Title: I79_022285, Succinate dehydrogenase [ubiquinone] iron-sulfur subunit, mitochondrial in Cricetulus griseus

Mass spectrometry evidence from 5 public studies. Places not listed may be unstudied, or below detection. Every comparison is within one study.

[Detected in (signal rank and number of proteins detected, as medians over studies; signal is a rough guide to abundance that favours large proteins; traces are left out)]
• CHO-K1GS cells; rank 220 of 4700 (1 study)
• CHO-K1 cells; rank 880 of 3700 (4 studies, 400 to 1500)

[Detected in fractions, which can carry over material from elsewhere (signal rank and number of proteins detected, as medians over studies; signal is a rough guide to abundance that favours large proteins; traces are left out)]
• CHO cells, subcellular fractions pooled; rank 460 of 4600 (1 study)